# Mus musculus Tnfsf13b – Tumor necrosis factor ligand superfamily member 13B

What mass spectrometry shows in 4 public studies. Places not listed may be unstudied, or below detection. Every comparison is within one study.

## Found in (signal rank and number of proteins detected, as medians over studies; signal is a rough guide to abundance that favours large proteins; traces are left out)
blood myeloid cells	no. 3200 of 6000 (1 study)

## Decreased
primary B cells from mouse lymph nodes | activated vs naive | quantified only in Naive (n=3)

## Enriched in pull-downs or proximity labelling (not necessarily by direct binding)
streptavidin pull-downs of V5-FZD4-BioID from mouse bEnd.3 brain endothelial cells vs streptavidin pull-downs of GFP-BioID from mouse bEnd.3 brain endothelial cells | FZD4-BioID pull-down vs GFP-BioID pull-down | 3-fold (n=2)
Strep-Tactin pull-downs from LPS-activated primary mouse splenic B cells | BAFFR-Twin-Strep pull-down vs untagged wild-type control pull-down, both stimulated with BAFF for 15 min | quantified only in BAFFR + BAFF (n=3)